**LOC100285887 – L-ascorbate peroxidase, Zea mays**

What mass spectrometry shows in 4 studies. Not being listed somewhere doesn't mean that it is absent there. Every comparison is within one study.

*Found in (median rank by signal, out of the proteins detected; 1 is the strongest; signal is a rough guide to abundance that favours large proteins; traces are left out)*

- root (Zea mays with Herbaspirillum seropedicae)  rank 50 of 1000 (1 study)
- leaf  rank 79 of 1500 (3 studies, 23 to 310)
- root  rank 290 of 1000 (2 studies, 110 to 470)

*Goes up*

- leaves of popcorn maize seedlings of the osmotic-tolerant inbred line 1824-2; PEG osmotic stress vs control in tolerant line: 2.2x (n=3)
- leaves of popcorn maize seedlings of the osmotic-sensitive inbred line 1877-3; PEG osmotic stress vs control in sensitive line: 1.6x (n=3)

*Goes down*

- leaves of popcorn inbred line L80 (low nitrogen use efficiency) at V6 stage; low nitrogen (10% N) vs high nitrogen (100% N): 2.3x (n=3)